Thsd1 (Thrombospondin type-1 domain-containing protein 1) in Mus musculus

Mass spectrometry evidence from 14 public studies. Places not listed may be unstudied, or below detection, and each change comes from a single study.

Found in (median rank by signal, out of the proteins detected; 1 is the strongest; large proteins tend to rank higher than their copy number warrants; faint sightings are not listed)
cerebral microvessels  no. 1000 of 2300 (1 study)
IMG microglial cells  no. 2700 of 8300 (1 study)
femur  no. 2900 of 6200 (1 study)
pelvis  no. 3100 of 6100 (1 study)
cortical GFP-negative cells  no. 2800 of 4700 (1 study)
forearm bone  no. 3500 of 6400 (1 study)
kidney  no. 3800 of 7300 (2 studies, 3100 to 4400)
bEnd.3 cells  no. 3400 of 5300 (2 studies, 3100 to 3800)
lung  no. 6300 of 9700 (1 study)

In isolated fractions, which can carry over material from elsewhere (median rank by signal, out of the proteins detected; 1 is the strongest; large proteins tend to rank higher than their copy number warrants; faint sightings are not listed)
dermal microvascular endothelial cells, extracellular vesicles  no. 900 of 3300 (1 study)

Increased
Compound 27 Elovl1 inhibitor (5 days) vs vehicle [cytoplasmic fraction of bone marrow cells from INR leukemic mice co-cultured with bone marrow endothelial cells]: 2.7× (n=3)
Compound 27 Elovl1 inhibitor (7 days) vs vehicle [membrane fraction of bone marrow cells from INR leukemic mice co-cultured with bone marrow endothelial cells]: 2.1× (n=3)

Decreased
liver-specific Uox knockout vs control [kidney of mice with hepatocyte-specific Uox deletion and control mice]: 1.6× (n=6)

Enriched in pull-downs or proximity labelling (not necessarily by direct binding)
FZD4-BioID pull-down vs GFP-BioID pull-down [streptavidin pull-downs of V5-FZD4-BioID from mouse bEnd.3 brain endothelial cells vs streptavidin pull-downs of GFP-BioID from mouse bEnd.3 brain endothelial cells]: 21× (n=2)

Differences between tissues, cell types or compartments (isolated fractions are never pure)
brain capillary fraction vs whole brain lysate [Mus musculus]: quantified only in brain capillaries (n=4)

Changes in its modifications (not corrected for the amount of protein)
S670 phosphorylation (Q9JM61): TrkC D240A;D242A knock-in vs wild type [cortex of 4-6 week-old mice]: 1.5× higher (n=4)